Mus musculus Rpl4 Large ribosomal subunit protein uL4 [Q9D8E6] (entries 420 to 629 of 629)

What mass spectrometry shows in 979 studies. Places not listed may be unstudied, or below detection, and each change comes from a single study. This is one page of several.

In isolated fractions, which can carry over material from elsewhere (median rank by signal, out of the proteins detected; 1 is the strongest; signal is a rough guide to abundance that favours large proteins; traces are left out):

  GT1-7 cells, mitochondria [#130 of 3400 (1 study)]
  E0771 LM2 cells, plasma membrane [#130 of 3300 (1 study)]
  induced regulatory T cells, cell surface [#110 of 2400 (1 study)]
  GT1-7 cells, light organelle pellet [#140 of 3500 (1 study)]
  C2C12 myotubes, culture medium [#81 of 1200 (1 study)]
  inferior colliculus, synaptosome-enriched P2 fraction [#170 of 4700 (1 study)]
  cerebral cortex, cytosol [#230 of 8200 (1 study)]
  embryonic stem cells, chromatin [#150 of 3400 (6 studies, 23 to 490)]
  hepatic stellate cells, membranes [#160 of 3900 (1 study)]
  retina, membranes [#140 of 2600 (2 studies, 87 to 190)]
  cytotoxic T cells, culture medium [#91 of 1000 (1 study)]
  liver, cytoplasm [#230 of 6600 (1 study)]
  cancer-associated fibroblasts, culture medium [#180 of 3400 (1 study)]
  gonadal white adipocytes, culture medium [#250 of 6900 (1 study)]
  pancreas, soluble fraction [#200 of 4000 (1 study)]
  RAW264.7 cells, extracellular vesicles [#96 of 930 (1 study)]
  hippocampus, cytosol [#280 of 7800 (1 study)]
  epiblast stem cells, chromatin [#210 of 4000 (1 study)]
  adipocytes, extracellular vesicles [#140 of 1800 (1 study)]
  splenic dendritic cells, plasma membrane [#120 of 1400 (1 study)]
  liver, nuclear extract [#280 of 6500 (1 study)]
  cytotoxic T cells, extracellular vesicles [#130 of 1500 (1 study)]
  brain endothelial cells, extracellular vesicles [#240 of 4900 (1 study)]
  T-cell blasts, exosomes [#200 of 3100 (1 study)]
  liver, nucleus [#180 of 2800 (1 study)]
  intestine, integral membranes [#160 of 1900 (1 study)]
  spinal cord, insoluble fraction [#220 of 3800 (1 study)]
  Matrigel, extracellular matrix [#79 of 460 (1 study)]
  heart, decellularized extracellular matrix [#190 of 2600 (1 study)]
  lens, membranes [#69 of 330 (1 study)]
  bone marrow-derived dendritic cells, phagosomes [#190 of 2300 (1 study)]
  brown adipocytes, mitochondria [#220 of 3200 (1 study)]
  K7M2 cells, extracellular vesicles [#100 of 700 (1 study)]
  brain, nucleus [#220 of 3100 (1 study)]
  B16-F10 cells, extracellular vesicles [#150 of 1400 (2 studies, 140 to 170)]
  brain, pericentric heterochromatin [#220 of 2800 (1 study)]
  4T1 cells, big extracellular vesicles [#100 of 620 (1 study)]
  urinary bladder, integral membranes [#180 of 1800 (1 study)]
  intestinal organoids, mitochondria [#220 of 2700 (1 study)]
  B16-F1 cells, extracellular vesicles [#160 of 1500 (1 study)]
  brain endothelial cells, culture medium [#190 of 2000 (1 study)]
  primary myoblasts, cytoplasm [#270 of 3800 (1 study)]
  B16-F1R2 cells, extracellular vesicles [#170 of 1500 (1 study)]
  hippocampus, autophagic vesicles [#190 of 1800 (1 study)]
  hepatocytes, culture medium [#170 of 1400 (1 study)]
  embryonic stem cells, nuclear extract [#260 of 3200 (2 studies, 190 to 330)]
  COPI vesicles [#110 of 560 (1 study)]
  T-cell blasts, T-cell immunological synaptosomes [#280 of 3300 (1 study)]
  liver, membranes [#290 of 3500 (1 study)]
  brain, RNA-bound proteins (XRNAX) [#130 of 670 (1 study)]
  brain microvessels, microvascular fragments [#490 of 9100 (1 study)]
  liver, mitochondria [#230 of 2000 (7 studies, 95 to 460)]
  cultured cancer cell lines, extracellular vesicles [#190 of 1400 (1 study)]
  early differentiated embryonic stem cells, chromatin [#340 of 4200 (1 study)]
  cerebral cortex, synaptosomes [#450 of 6400 (2 studies, 370 to 520)]
  placenta, extracellular vesicles [#200 of 1200 (1 study)]
  hippocampus, soluble fraction [#220 of 1500 (1 study)]
  brain, synaptic vesicles [#320 of 3100 (1 study)]
  TKE2 cells, extracellular vesicles [#200 of 1200 (1 study)]
  pancreatic cancer cell lines, culture medium [#160 of 650 (1 study)]
  hippocampus, synaptosomes [#430 of 4900 (4 studies, 380 to 1400)]
  heart, membranes [#380 of 3800 (2 studies, 370 to 390)]
  kidney, extracted fraction [#300 of 2300 (1 study)]
  lung, extracellular vesicles [#330 of 2600 (1 study)]
  prostate dorsolateral lobe, extracellular matrix [#220 of 1200 (1 study)]
  C2C12 cells, extracellular vesicles [#160 of 540 (1 study)]
  spleen, integral membranes [#320 of 2200 (1 study)]
  RAW264.7 cells, phagosomes [#360 of 2800 (1 study)]
  brown adipose tissue, mitochondria [#360 of 2700 (2 studies, 280 to 450)]
  MIN6 cells, extracellular vesicles [#230 of 1100 (1 study)]
  skeletal muscle, insoluble fraction [#290 of 1800 (1 study)]
  primary hepatocytes, insoluble fraction [#330 of 2200 (1 study)]
  tail tendon, high salt/SDS extract [#250 of 1100 (1 study)]
  brain, membranes [#460 of 3900 (3 studies, 360 to 670)]
  embryonic fibroblasts, cytoplasm [#330 of 2000 (1 study)]
  bone marrow-derived macrophages, culture medium [#260 of 1200 (1 study)]
  forebrain excitatory neurons, nucleus [#360 of 2100 (1 study)]
  bone marrow neutrophils, neutrophil extracellular traps [#530 of 4600 (1 study)]
  liver, pericentric heterochromatin [#370 of 2100 (1 study)]
  hippocampus, P2 membrane fraction [#430 of 2900 (1 study)]
  8661 pancreatic cancer cells, culture medium [#430 of 2600 (1 study)]
  lung, nuclear extract [#720 of 7400 (1 study)]
  kidney, nuclear extract [#720 of 7200 (1 study)]
  brain, mitochondria [#420 of 2400 (1 study)]
  liver, extracellular vesicles [#320 of 1400 (1 study)]
  gastrocnemius muscle, soluble fraction [#590 of 4300 (1 study)]
  3T3-J2 fibroblasts, culture medium [#300 of 1100 (1 study)]
  9091 pancreatic cancer cells, culture medium [#470 of 2700 (1 study)]
  retina photoreceptor segments, photoreceptor segments [#500 of 3000 (1 study)]
  striatum, synaptosomes [#800 of 7800 (1 study)]
  lung, integral membranes [#430 of 2200 (1 study)]
  MC38 cells, culture medium [#390 of 1800 (1 study)]
  embryonic fibroblasts, chromatin gradient fraction 2 [#410 of 1900 (1 study)]
  SCLC cells, extracellular vesicles [#480 of 2300 (1 study)]
  astrocytes, culture medium [#600 of 3400 (1 study)]
  lung, soluble fraction [#460 of 1900 (1 study)]
  heart, mitochondria [#480 of 2000 (3 studies, 390 to 580)]
  tail tendon, soluble fraction [#560 of 2600 (1 study)]
  lung, insoluble fraction [#490 of 2000 (1 study)]
  brain, synaptoneurosomes [#730 of 4300 (1 study)]
  retina outer nuclear layer, outer nuclear layer [#630 of 3200 (1 study)]
  cerebral cortex, synaptoneurosomes [#1000 of 8600 (1 study)]
  kidney, integral membranes [#490 of 1700 (1 study)]
  reprogrammed hepatocytes, culture medium [#500 of 1700 (1 study)]
  hippocampus, synaptic membranes [#660 of 2900 (1 study)]
  embryonic fibroblasts, chromatin gradient fraction 4 [#560 of 1900 (1 study)]
  skeletal muscle, soluble fraction [#730 of 3100 (1 study)]
  heart left ventricle, soluble fraction [#830 of 3800 (1 study)]
  bone marrow neutrophils, neutrophil extracellular traps (Mus musculus with SFTS virus) [#870 of 4200 (1 study)]
  brain and spinal cord, myelin [#980 of 4400 (1 study)]
  striatum, synaptic membranes [#820 of 3000 (1 study)]
  prefrontal cortex, synaptic membranes [#840 of 3100 (1 study)]
  liver, extracellular matrix [#820 of 2800 (1 study)]

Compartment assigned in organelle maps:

  ribosome [kidney, liver, tibialis anterior muscle]

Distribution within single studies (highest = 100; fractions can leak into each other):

  blastocyst 100, morula 23, 8-cell embryo 1, germinal vesicle oocytes 1
  liver 100, kidney 55, brain 20
  intestinal crypt (Paneth cell-enriched) 100, intestinal villus 55, intestinal smooth muscle 26
  thymus 100, spleen 74, lung 40, kidney 16
  blastocyst 100, morula 53, 8-cell embryo 37, MII oocytes 26, down to 4-cell embryo 18
  BV-2 cells 100, cultured microglia 46, microglia 34
  liver 100, kidney 52, brain 32
  spleen 100, bone marrow 98, liver 81, stomach 72, down to lung 24
  paw skin 100, dorsal root ganglion 83, dorsal spinal cord 38, sciatic nerve 14
  fractions of neural stem cells: cytosol 100, whole 57, nucleus 24
  fractions of 4T1 cells: small extracellular vesicles 100, 2800 g pellet 81, large extracellular vesicles 65, blebbisomes 13, down to motile vesicles 1

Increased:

  mouse oocytes and preimplantation embryos | 8-cell embryo vs 4-cell embryo | 2× (n=3)
  aorta arch of adult male Ldlr-/- mice | high-fat diet vs normal chow diet | 1.7× (n=5)
  aorta segments of adult male Apoe-/- mice | angiotensin II infusion vs saline | 1.6× (n=48)
  aorta segments of adult male Ldlr-/- mice | angiotensin II infusion vs saline | 2.2× (n=48)
  primary B cells from mouse lymph nodes, activated in culture | LPS + IL-4 stimulation vs naive | 3.8× (n=3)
  primary B cells from mouse lymph nodes | activated vs naive | 7× (n=3)
  CD19+ B cells sorted from lymph nodes of adult C57BL/6 mice | LPS and IL-4 (24 h) vs naive | 5× (n=3)
  B cells purified from lymph nodes of adult C57BL/6 mice | anti-CD40 (40 h) vs naive | 3.1× (n=3)
  B cells purified from lymph nodes of adult C57BL/6 mice | anti-CD40 + IL-4 (40 h) vs naive | 4.5× (n=3)
  B cells purified from lymph nodes of adult C57BL/6 mice | anti-IgM (40 h) vs naive | 6.8× (n=3)
  B cells purified from lymph nodes of adult C57BL/6 mice | anti-IgM + anti-CD40 (40 h) vs naive | 6.8× (n=3); this study has 2 more such comparisons
  blastocysts from C57BL/6J female x PWK/PhJ male mice, cultured in vitro from 8-cell embryos vs full-grown oocytes of C57BL/6J female mice | blastocyst vs full-grown oocyte | 4× (n=2)
  single pre-implantation mouse embryos | mTOR inhibitor (2 days) vs normal E4.5 | 1.7× (n=5)
  carotid artery and aortic vessel segments of ApoE-/- C57BL/6J mice on a high-fat diet after tandem stenosis surgery | unstable plaque vs healthy plaque-free artery | 1.6× (n=8)
  naive CD4 T cells sorted from lymph nodes of mice | 24 h anti-CD3/CD28 activation vs resting, wild type | 1.6× (n=3)
  CD8+ T cells from wild-type mice | CD3/CD28 stimulation for 48 h vs not stimulated, Foxk1 knockout | 1.6× (n=4)
  cerebellar synaptosomes of postnatal day 14 mice | Cstb knockout vs wild type | 1.9× (n=5)
  decellularized extracellular matrix of colon from mice | DSS colitis day 80 vs healthy | 1.8× (n=5)
  corpus callosum of mice | lysolecithin lesion at 7 dpi vs no injection | quantified only in 7 dpi (n=4)
  ribosome-associated proteins enriched by RAPIDASH from mouse E14 embryonic stem cells vs ribosome-containing sucrose cushion pellet from mouse E14 embryonic stem cells | RAPIDASH eluate vs sucrose cushion pellet | 1.7× (n=3)
  medium conditioned for 24 h by gonadal white adipose tissue adipocytes from high-fat-diet-fed mice | medium from Atg7 knockout adipocytes vs medium from wild type adipocytes, both on high-fat diet | 1.8× (n=4)
  heart tissue of mice | heterozygous Chchd10 mutant knock-in vs wild type | 1.3× (n=4)
  intestinal epithelial cells isolated from the colon of mice | wild-type Citrobacter rodentium infection vs uninfected | 1.4× (n=2)
  mitochondria isolated from liver of adult C3H/HeJ mice | DEN-induced tumor vs saline-treated liver | 1.6× (n=8)
  mitochondria isolated from liver of adult C3H/HeJ mice | DEN-induced tumor vs nontumor tissue of DEN-treated mice | 1.5× (n=9)
  liver of adult male C57BL/6J mice | high-fat diet vs normal chow diet | 1.5× (n=2)
  cytoplasmic fraction of livers from 3-month-old C57BL/6 mice | p62 T352A knock-in vs p62 wild type, both with hepatocyte Atg7 knockout | 1.5×
  CD11b-positive microglia isolated from cerebrum of mice | APP NL-G-F knock-in vs wild type, 12 months old | 1.5× (n=3)
  naive CD4+ T cells purified from spleens of mice | 24 h activation with anti-CD3/CD28 vs resting, young mice | 1.9× (n=3)
  mouse NIH/3T3 fibroblasts | cycloheximide vs control | 1.6× (n=4)
  serum-free culture medium (secretome) of mouse RAW264.7 macrophages | repeated LPS stimulation (LPS-tolerant) vs single LPS stimulation | 1.7× (n=4)
  neural retina of mice | AdipoR1 knockout vs wild type | 1.6× (n=6)
  flow-sorted splenic CD4+ T cells from Plasmodium chabaudi-infected mice at day 6 of infection | activated (CD11a-positive) vs control (CD11a-negative) CD4+ T cells, in P2rx7 knockout mice | 1.5× (n=3)
  tears of adult female mice | corneal abrasion (18 h) vs basal, in Pax6+/+ mice | 1.6× (n=5)

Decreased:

  secreted proteins in concentrated culture supernatant of mouse 9091 pancreatic cancer cells | trametinib plus nintedanib (3 days) vs untreated | 1.6× (n=3)
  secreted proteins in concentrated culture supernatant of mouse 9091 pancreatic cancer cells | trametinib plus nintedanib (7 days) vs untreated | 1.8× (n=3)
  membrane fraction of bone marrow cells from INR leukemic mice cultured ex vivo | methyl beta-cyclodextrin (6 h) vs vehicle | 1.8× (n=3)
  conditioned medium (secretome) of cultured wild-type mouse bone marrow-derived macrophages | M1 polarisation vs M0, wild-type macrophages | 1.8× (n=4)
  brain of C57BL/6J mice | 4 weeks vs 1 week of age | 1.8× (n=9)
  brown adipose tissue of mice | 12 weeks high-fat diet vs chow diet, in wild type | 1.4× (n=4)
  cultured mouse cells with mutant ZNG1 vs cultured mouse cells with wild-type ZNG1 | ZNG1 mutant vs wild type, both with Beng50 | 1.8× (n=4)
  chromatin purified by SPACE from 46C mouse embryonic stem cells | 2i + LIF medium vs serum + LIF medium | 1.8× (n=2)
  neutrophils differentiated from mouse Hoxb8 cells for 4 days vs mouse Hoxb8 cell-derived progenitors, before differentiation | day 4 neutrophils vs day 0 progenitors, control cells | 2.6× (n=3)
  whole lenses of postnatal day 30 C57BL/6J mice vs whole lenses of postnatal day 1 C57BL/6J mice | postnatal day 30 vs postnatal day 1, wild type | 1.5× (n=3)
  liver of LAP-tTA/tetO-MYC mice | MYC-driven hepatocellular carcinoma (MYC on) vs normal liver (MYC off) | 1.6× (n=9)
  cytoplasmic fraction of livers from 3-month-old C57BL/6 mice | hepatocyte-specific Atg7 knockout vs control | 1.5×
  liver of mice | high-fat diet vs normal chow diet | 1.6× (n=8)
  mouse lung tumor-derived cells expressing Eml4-Alk variant 3 | lorlatinib vs DMSO | 1.7× (n=4)
  matrix vesicles isolated from extracellular matrix of MC3T3-E1 mouse osteoblast cultures | day 21 vs day 7 of osteogenic differentiation | 4.3× (n=3)
  neocortex lysate of CD-1 mice | E15.5 vs E14 | 1.7× (n=3)
  sorted blood reticulocytes of mice | Ube2h conditional knockout (Vav1-Cre) vs wild type | 1.4× (n=3)
  tibialis anterior skeletal muscle of adult mice | p300/CBP double knockout (day 5) vs wild type | 1.3× (n=3)
  back skin of mice | old vs young | 1.4× (n=4)

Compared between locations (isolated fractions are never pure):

  extracellular vesicles from mouse 4T1 breast cancer cells | MoVes vs small EVs | 53× lower (n=3)
  extracellular vesicles from mouse 4T1 breast cancer cells | MoVes vs large EVs | 46× lower (n=3)
  Mus musculus | brain capillary fraction vs whole brain lysate | 1.8× higher (n=4)
  Mus musculus | isolated brain endothelial cells vs full brain tissue | 1.8× higher (n=4)
  Mus musculus synaptic membranes | cerebellum vs hippocampus, males | 1.5× lower (n=4)
  Mus musculus | GFP-positive interneurons vs GFP-negative cells, both from sham mice | 1.6× higher (n=6)
  Mus musculus | distal vs proximal colon epithelium | 2.3× higher (n=4)
  Mus musculus | dorsal spinal cord vs dorsal root ganglia | 2× lower (n=6)
  Mus musculus | heart vs skeletal muscle | 1.5× lower (n=4)
  laser-capture microdissected regions of mouse small intestine | crypt region (Paneth cell-enriched) vs villi | 1.8× higher (n=3)
  laser-capture microdissected regions of mouse small intestine | crypt region (Paneth cell-enriched) vs smooth muscle | 4× higher (n=3)
  Mus musculus | kidney vs brain | 2.7× higher (n=2)
  Mus musculus | kidney vs brain | 1.6× higher (n=2)
  Mus musculus nuclear extract | kidney vs liver, ZT4 | 2.4× lower (n=3)
  Mus musculus nuclear extract | kidney vs liver, ZT7 | 3.2× lower (n=3)
  Mus musculus | liver vs kidney | 1.4× higher (n=4)
  Mus musculus | liver vs brain | 4.9× higher (n=2)
  Mus musculus | liver vs brain | 3.1× higher (n=2)
  Mus musculus | lung vs kidney | 2.1× higher (n=3)
  Mus musculus membranes | lung vs liver | 2.4× lower (n=3)
  Mus musculus nuclear extract | lung vs liver, ZT7 | 6.3× lower (n=3)
  mouse neural stem cells | nucleus vs whole cell input | 2.4× lower (n=4)
  mouse neural stem cells | nucleus vs cytosol | 4× lower (n=4)
  Mus musculus | sorted mast cells vs total peritoneal exudate cells | 1.7× lower (n=6)
  Mus musculus | outer nuclear layer vs photoreceptor segments, in control mice | 1.5× lower (n=6)
  Mus musculus T-cell blasts | TIS vs parental cell lysate | 2.6× lower (n=3)
  Mus musculus | telencephalon vs cerebellum | 1.3× higher (n=4)
  soleus muscle of mice, dissected into parts | tendon vs central muscle | 2.7× lower (n=4)

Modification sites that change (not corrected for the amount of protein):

  S295 phosphorylation (Q9D8E6): mouse Ba/F3 pro-B cells expressing JAK2 | EPO vs untreated, wild-type JAK2 | 2.8× higher (n=4)
  S295 phosphorylation (Q9D8E6): mouse Ba/F3 pro-B cells expressing JAK2 | ruxolitinib and EPO vs EPO alone, wild-type JAK2 | 2.9× lower (n=4)
  T411 phosphorylation (Q9D8E6): isolated pancreatic islets of mice | acetylcholine (30 min) vs untreated | 3.1× higher (n=3)
  T412 phosphorylation (Q9D8E6): isolated pancreatic islets of mice | acetylcholine (30 min) vs untreated | 3.1× higher (n=3)